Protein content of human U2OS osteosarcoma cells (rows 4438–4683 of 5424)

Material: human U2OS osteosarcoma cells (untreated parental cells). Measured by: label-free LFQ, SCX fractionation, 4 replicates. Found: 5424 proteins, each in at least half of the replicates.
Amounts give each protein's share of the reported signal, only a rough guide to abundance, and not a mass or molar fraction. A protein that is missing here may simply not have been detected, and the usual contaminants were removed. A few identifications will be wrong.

gene	protein name	share (ppm)	found in
AKAP13	A-kinase anchor protein 13	5.4	4/4
CADM3	Cell adhesion molecule 3	5.4	3/4
EIF1AD	Probable RNA-binding protein EIF1AD	5.4	4/4
JMJD1C	Probable JmjC domain-containing histone demethylation protein 2C	5.4	4/4
MED21	Mediator of RNA polymerase II transcription subunit 21	5.4	4/4
PHF21A	PHD finger protein 21A	5.4	3/4
SLC52A2	Solute carrier family 52, riboflavin transporter, member 2	5.4	3/4
CSTF2T	Cleavage stimulation factor subunit 2 tau variant	5.4	3/4
PBX2	Pre-B-cell leukemia transcription factor 2	5.4	4/4
SENP3	Sentrin-specific protease 3	5.4	4/4
HINT3	Adenosine 5'-monophosphoramidase HINT3	5.4	4/4
GGPS1	Geranylgeranyl pyrophosphate synthase	5.4	4/4
TMEM263	Transmembrane protein 263	5.4	4/4
FYTTD1	UAP56-interacting factor	5.3	4/4
TRUB2	Pseudouridylate synthase TRUB2, mitochondrial	5.3	4/4
TMCO1	Calcium load-activated calcium channel	5.3	4/4
COBLL1	Cordon-bleu protein-like 1	5.3	4/4
SNX7	Sorting nexin-7	5.3	4/4
VLDLR	Very low-density lipoprotein receptor	5.3	4/4
ADO	2-aminoethanethiol dioxygenase	5.3	4/4
GMNN	Geminin	5.3	3/4
LAMB2	Laminin subunit beta-2	5.3	4/4
RSPRY1	RING finger and SPRY domain-containing protein 1	5.3	4/4
BCKDHA	2-oxoisovalerate dehydrogenase subunit alpha, mitochondrial	5.3	4/4
USP4	Ubiquitin carboxyl-terminal hydrolase 4	5.3	4/4
RBMXL1	RNA binding motif protein, X-linked-like-1	5.3	4/4
LLPH	Protein LLP homolog	5.3	4/4
MKRN2	E3 ubiquitin-protein ligase makorin-2	5.3	4/4
AGPAT1	1-acyl-sn-glycerol-3-phosphate acyltransferase alpha	5.3	4/4
FN3KRP	Ketosamine-3-kinase	5.3	4/4
CASTOR2	Cytosolic arginine sensor for mTORC1 subunit 2	5.3	4/4
KDM5C	Lysine-specific demethylase 5C	5.3	3/4
NACA4P	Putative nascent polypeptide-associated complex subunit alpha-like protein	5.3	4/4
NFASC	Neurofascin	5.3	4/4
BET1	BET1 homolog	5.3	4/4
TCF20	Transcription factor 20	5.3	3/4
LAMA5	Laminin subunit alpha-5	5.2	4/4
CHD2	Chromodomain-helicase-DNA-binding protein 2	5.2	4/4
ARID4B	AT-rich interactive domain-containing protein 4B	5.2	4/4
PPP1R12C	Protein phosphatase 1 regulatory subunit 12C	5.2	4/4
POM121C/POM121	Nuclear envelope pore membrane protein POM 121C	5.2	4/4
CDK16	Cyclin-dependent kinase 16	5.2	4/4
JUN	Transcription factor Jun	5.2	4/4
CKMT1A	Creatine kinase U-type, mitochondrial	5.2	4/4
SMIM20	Small integral membrane protein 20	5.2	4/4
METTL15	12S rRNA N(4)-cytidine methyltransferase METTL15	5.2	4/4
TTPAL	Alpha-tocopherol transfer protein-like	5.2	3/4
GLTP	Glycolipid transfer protein	5.2	2/4
DMAC2	Distal membrane-arm assembly complex protein 2	5.2	3/4
KCNN4	Intermediate conductance calcium-activated potassium channel protein 4	5.2	4/4
ALG9	Alpha-1,2-mannosyltransferase ALG9	5.2	4/4
ZBTB21	Zinc finger and BTB domain-containing protein 21	5.2	4/4
CENPB	Major centromere autoantigen B	5.2	4/4
TINF2	TERF1-interacting nuclear factor 2	5.2	3/4
UPP1	Uridine phosphorylase 1	5.2	4/4
MRPL20	Large ribosomal subunit protein bL20m	5.2	2/4
SCFD2	Sec1 family domain-containing protein 2	5.2	4/4
STARD13	StAR-related lipid transfer protein 13	5.2	3/4
LCMT2	tRNA wybutosine-synthesizing protein 4	5.2	4/4
ADI1	Acireductone dioxygenase	5.2	4/4
MMTAG2	Multiple myeloma tumor-associated protein 2	5.2	4/4
UACA	Uveal autoantigen with coiled-coil domains and ankyrin repeats	5.1	4/4
MRPL48	Large ribosomal subunit protein mL48	5.1	2/4
VPS41	Vacuolar protein sorting-associated protein 41 homolog	5.1	4/4
MTERF3	Transcription termination factor 3, mitochondrial	5.1	3/4
KIF1C	Kinesin-like protein KIF1C	5.1	4/4
WIZ	Protein Wiz	5.1	3/4
STK3	Serine/threonine-protein kinase 3	5.1	4/4
SLC12A7	Solute carrier family 12 member 7	5.1	4/4
NTHL1	Endonuclease III-like protein 1	5.1	4/4
TTC5	Tetratricopeptide repeat protein 5	5.1	4/4
CCDC186	Coiled-coil domain-containing protein 186	5.1	3/4
NR2C2	Nuclear receptor subfamily 2 group C member 2	5.1	4/4
EEFSEC	Selenocysteine-specific elongation factor	5.1	4/4
MMAB	Corrinoid adenosyltransferase MMAB	5	4/4
DNAAF2	Protein kintoun	5	4/4
KLHDC4	Kelch domain-containing protein 4	5	4/4
ABHD11	sn-1-specific diacylglycerol lipase ABHD11	5	4/4
MIS18BP1	Mis18-binding protein 1	5	4/4
COMMD5	COMM domain-containing protein 5	5	3/4
PPP2R3A	Serine/threonine-protein phosphatase 2A regulatory subunit B'' subunit alpha	5	4/4
MSRA	Mitochondrial peptide methionine sulfoxide reductase	5	4/4
CENPI	Centromere protein I	5	4/4
CNOT2	CCR4-NOT transcription complex subunit 2	5	4/4
TPMT	Thiopurine S-methyltransferase	5	4/4
MLKL	Mixed lineage kinase domain-like protein	5	4/4
RIPOR1	Rho family-interacting cell polarization regulator 1	5	4/4
CNTNAP1	Contactin-associated protein 1	5	4/4
HSDL1	Inactive hydroxysteroid dehydrogenase-like protein 1	5	4/4
NIPA1	Magnesium transporter NIPA1	5	4/4
PLCB2	1-phosphatidylinositol 4,5-bisphosphate phosphodiesterase beta-2	5	4/4
CEP85	Centrosomal protein of 85 kDa	4.9	3/4
ZNF106	Zinc finger protein 106	4.9	3/4
HEATR3	HEAT repeat-containing protein 3	4.9	4/4
PHC3	Polyhomeotic-like protein 3	4.9	3/4
POFUT2	GDP-fucose protein O-fucosyltransferase 2	4.9	4/4
ZNF280C	Zinc finger protein 280C	4.9	4/4
UXS1	UDP-glucuronic acid decarboxylase 1	4.9	3/4
SNAPC1	snRNA-activating protein complex subunit 1	4.9	3/4
SRC	Proto-oncogene tyrosine-protein kinase Src	4.9	4/4
VANGL1	Vang-like protein 1	4.9	4/4
MACROD1	ADP-ribose glycohydrolase MACROD1	4.9	4/4
SBF1	Myotubularin-related protein 5	4.9	4/4
NOVA2	RNA-binding protein Nova-2	4.8	4/4
ERCC5	DNA excision repair protein ERCC-5	4.8	3/4
MGMT	Methylated-DNA--protein-cysteine methyltransferase	4.8	4/4
TCF3	Transcription factor E2-alpha	4.8	2/4
MAP3K4	Mitogen-activated protein kinase kinase kinase 4	4.8	4/4
TMED1	Transmembrane emp24 domain-containing protein 1	4.8	4/4
MLLT11	Protein AF1q	4.8	4/4
VPS39	Vam6/Vps39-like protein	4.8	4/4
TMCC1	Transmembrane and coiled-coil domains protein 1	4.8	4/4
PRORP	Mitochondrial ribonuclease P catalytic subunit	4.8	4/4
STRN4	Striatin-4	4.8	4/4
DEF6	Differentially expressed in FDCP 6 homolog	4.8	3/4
LBH	Protein LBH	4.8	4/4
THY1	Thy-1 membrane glycoprotein	4.8	4/4
NGLY1	Peptide-N(4)-(N-acetyl-beta-glucosaminyl)asparagine amidase	4.8	4/4
PDCD2L	Programmed cell death protein 2-like	4.8	3/4
SMPDL3B	Acid sphingomyelinase-like phosphodiesterase 3b	4.8	4/4
AKTIP	AKT-interacting protein	4.8	4/4
KDM4A	Lysine-specific demethylase 4A	4.8	4/4
IFT81	Intraflagellar transport protein 81 homolog	4.8	3/4
RHOT1	Mitochondrial Rho GTPase 1	4.8	4/4
INTS5	Integrator complex subunit 5	4.7	4/4
CACNA2D1	Voltage-dependent calcium channel subunit alpha-2/delta-1	4.7	4/4
CYB561	Transmembrane ascorbate-dependent reductase CYB561	4.7	3/4
MAN1B1	Endoplasmic reticulum mannosyl-oligosaccharide 1,2-alpha-mannosidase	4.7	4/4
GATB	Glutamyl-tRNA(Gln) amidotransferase subunit B, mitochondrial	4.7	4/4
NFYC	Nuclear transcription factor Y subunit gamma	4.7	4/4
HERPUD1	Homocysteine-responsive endoplasmic reticulum-resident ubiquitin-like domain member 1 protein	4.7	4/4
DHRS2	Dehydrogenase/reductase SDR family member 2, mitochondrial	4.7	2/4
ARHGAP21	Rho GTPase-activating protein 21	4.7	4/4
SETDB1	Histone-lysine N-methyltransferase SETDB1	4.7	4/4
MYLK	Myosin light chain kinase, smooth muscle	4.7	4/4
BCAP29	B-cell receptor-associated protein 29	4.7	4/4
CLP1	Polyribonucleotide 5'-hydroxyl-kinase Clp1	4.7	4/4
NCKIPSD	NCK-interacting protein with SH3 domain	4.7	4/4
SLC39A11	Zinc transporter ZIP11	4.7	4/4
WLS	Protein wntless homolog	4.7	4/4
MRPL32	Large ribosomal subunit protein bL32m	4.6	4/4
JUND	Transcription factor JunD	4.6	4/4
FTL	Ferritin light chain	4.6	3/4
MED22	Mediator of RNA polymerase II transcription subunit 22	4.6	4/4
TMA16	Translation machinery-associated protein 16	4.6	4/4
GPSM1	G-protein-signaling modulator 1	4.6	3/4
NMNAT1	Nicotinamide/nicotinic acid mononucleotide adenylyltransferase 1	4.6	4/4
EXOC6	Exocyst complex component 6	4.6	4/4
SIN3B	Paired amphipathic helix protein Sin3b	4.6	4/4
PRPF18	Pre-mRNA-splicing factor 18	4.6	4/4
PDZD8	PDZ domain-containing protein 8	4.6	4/4
NCS1	Neuronal calcium sensor 1	4.6	4/4
EEF1AKMT4/EEF1AKMT4-ECE2	EEF1A lysine methyltransferase 4	4.6	3/4
AP1S2	AP-1 complex subunit sigma-2	4.6	4/4
CDAN1	Codanin-1	4.6	4/4
SAC3D1	SAC3 domain-containing protein 1	4.6	4/4
STON2	Stonin-2	4.6	2/4
CNOT4	CCR4-NOT transcription complex subunit 4	4.6	4/4
CKAP2L	Cytoskeleton-associated protein 2-like	4.6	4/4
ZNHIT6	Box C/D snoRNA protein 1	4.5	4/4
APP	Amyloid-beta precursor protein	4.5	4/4
RIDA	2-iminobutanoate/2-iminopropanoate deaminase	4.5	4/4
MED17	Mediator of RNA polymerase II transcription subunit 17	4.5	4/4
RNF7	RING-box protein 2	4.5	2/4
PPHLN1	Periphilin-1	4.5	4/4
ABI2	Abl interactor 2	4.5	4/4
AFF4	AF4/FMR2 family member 4	4.5	4/4
NOL4L	Nucleolar protein 4-like	4.5	3/4
MMP14	Matrix metalloproteinase-14	4.5	3/4
CDC25C	M-phase inducer phosphatase 3	4.5	4/4
NMT2	Glycylpeptide N-tetradecanoyltransferase 2	4.5	4/4
ANKS1A	Ankyrin repeat and SAM domain-containing protein 1A	4.5	4/4
FUT8	Alpha-(1,6)-fucosyltransferase	4.5	4/4
INTS10	Integrator complex subunit 10	4.5	4/4
LIMD2	LIM domain-containing protein 2	4.5	4/4
CTPS2	CTP synthase 2	4.4	3/4
LSM7	U6 snRNA-associated Sm-like protein LSm7	4.4	3/4
NDUFA11	NADH dehydrogenase [ubiquinone] 1 alpha subcomplex subunit 11	4.4	4/4
ADAM17	Disintegrin and metalloproteinase domain-containing protein 17	4.4	4/4
TRIM23	E3 ubiquitin-protein ligase TRIM23	4.4	4/4
BCKDK	Branched-chain alpha-ketoacid dehydrogenase kinase	4.4	4/4
CCNB2	G2/mitotic-specific cyclin-B2	4.4	3/4
TNFAIP8	Tumor necrosis factor alpha-induced protein 8	4.4	4/4
STX18	Syntaxin-18	4.4	4/4
KANSL1	KAT8 regulatory NSL complex subunit 1	4.4	4/4
TMEM209	Transmembrane protein 209	4.4	4/4
DNMT3B	DNA (cytosine-5)-methyltransferase 3B	4.4	4/4
MICALL2	MICAL-like protein 2	4.4	3/4
REEP4	Receptor expression-enhancing protein 4	4.4	3/4
VPS35L	VPS35 endosomal protein-sorting factor-like	4.4	3/4
NEGR1	Neuronal growth regulator 1	4.4	4/4
ARHGEF12	Rho guanine nucleotide exchange factor 12	4.4	4/4
LPIN1	Phosphatidate phosphatase LPIN1	4.4	3/4
PYROXD1	Pyridine nucleotide-disulfide oxidoreductase domain-containing protein 1	4.4	2/4
BECN1	Beclin-1	4.3	4/4
MRPS33	Small ribosomal subunit protein mS33	4.3	3/4
PCIF1	mRNA (2'-O-methyladenosine-N(6)-)-methyltransferase	4.3	3/4
SLC12A9	Solute carrier family 12 member 9	4.3	4/4
PAH	Phenylalanine-4-hydroxylase	4.3	3/4
VIPAS39	Spermatogenesis-defective protein 39 homolog	4.3	4/4
CD320	CD320 antigen	4.3	3/4
RPP40	Ribonuclease P protein subunit p40	4.3	3/4
ACTR5	Actin-related protein 5	4.3	4/4
ASCC2	Activating signal cointegrator 1 complex subunit 2	4.3	4/4
ISCA2	Iron-sulfur cluster assembly 2 homolog, mitochondrial	4.3	3/4
TXNDC15	Thioredoxin domain-containing protein 15	4.3	4/4
SENP1	Sentrin-specific protease 1	4.3	4/4
SYNJ2	Synaptojanin-2	4.3	3/4
C1D	Nuclear nucleic acid-binding protein C1D	4.3	4/4
EXT2	Exostosin-2	4.3	4/4
FOXRED1	FAD-dependent oxidoreductase domain-containing protein 1	4.3	4/4
RWDD4	RWD domain-containing protein 4	4.3	4/4
BLOC1S5	Biogenesis of lysosome-related organelles complex 1 subunit 5	4.2	4/4
ISCU	Iron-sulfur cluster assembly enzyme ISCU	4.2	4/4
MTNAP1	Mitochondrial nucleoid-associated protein 1	4.2	3/4
CHKA	Choline kinase alpha	4.2	3/4
NOMO1	BOS complex subunit NOMO1	4.2	4/4
TXNL4B	Thioredoxin-like protein 4B	4.2	4/4
MET	Hepatocyte growth factor receptor	4.2	3/4
PKMYT1	Membrane-associated tyrosine- and threonine-specific cdc2-inhibitory kinase	4.2	3/4
INTS2	Integrator complex subunit 2	4.2	4/4
MICAL2	[F-actin]-monooxygenase MICAL2	4.2	3/4
CDCA5	Sororin	4.2	4/4
ATP6V1F	V-type proton ATPase subunit F	4.2	4/4
GOSR2	Golgi SNAP receptor complex member 2	4.2	3/4
SDC4	Syndecan-4	4.2	4/4
MAN1A2	Mannosyl-oligosaccharide 1,2-alpha-mannosidase IB	4.2	3/4
CENPQ	Centromere protein Q	4.2	3/4
BSDC1	BSD domain-containing protein 1	4.2	4/4
ALG10B/ALG10	Dol-P-Glc:Glc(2)Man(9)GlcNAc(2)-PP-Dol alpha-1,2-glucosyltransferase	4.1	4/4
CRYZL1	Quinone oxidoreductase-like protein 1	4.1	3/4
BIRC5	Baculoviral IAP repeat-containing protein 5	4.1	3/4
GDAP1	Ganglioside-induced differentiation-associated protein 1	4.1	4/4
ELFN1	Protein ELFN1	4.1	4/4
RNF181	E3 ubiquitin-protein ligase RNF181	4.1	4/4
ATP1A3	Sodium/potassium-transporting ATPase subunit alpha-3	4.1	4/4
MED12	Mediator of RNA polymerase II transcription subunit 12	4.1	4/4
LARP4B	La-related protein 4B	4.1	4/4
SHROOM1	Protein Shroom1	4.1	3/4
ARMC9	LisH domain-containing protein ARMC9	4.1	4/4
ENDOD1	Endonuclease domain-containing 1 protein	4.1	3/4
SHFL	Shiftless antiviral inhibitor of ribosomal frameshifting protein	4.1	2/4
TICAM2/TMED7	TIR domain-containing adapter molecule 2	4.1	2/4
MPI	Mannose-6-phosphate isomerase	4.1	4/4
GUSB	Beta-glucuronidase	4.1	4/4
SMARCD3	SWI/SNF-related matrix-associated actin-dependent regulator of chromatin subfamily D member 3	4.1	2/4